# NAE 20:5

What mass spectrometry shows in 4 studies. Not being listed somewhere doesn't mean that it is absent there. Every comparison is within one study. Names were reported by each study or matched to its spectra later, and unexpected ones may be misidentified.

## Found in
- feces (Mus musculus)  1 study
- lung (Mus musculus)  1 study
- blood serum (Mus musculus)  1 study
- liver (Mus musculus)  1 study
- brain (Mus musculus)  1 study